# Danio rerio Serine/threonine-protein kinase (prkd2)

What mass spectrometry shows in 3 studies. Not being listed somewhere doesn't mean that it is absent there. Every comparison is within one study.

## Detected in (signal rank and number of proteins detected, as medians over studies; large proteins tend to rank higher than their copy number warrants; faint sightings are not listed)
• PAC2 cells | rank 2400 of 6400 (1 study)
• embryo | rank 4100 of 7700 (1 study)
• larval trunk | rank 4700 of 6800 (1 study)

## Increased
• zebrafish PAC2 embryonic cell line cultured cells | day 28 (late stationary phase) vs day 4 (early exponential phase) | 2.1× (n=3)
• zebrafish PAC2 embryonic cell line cultured cells | day 18 (early stationary phase) vs day 7 (mid-exponential phase) | 1.6× (n=3)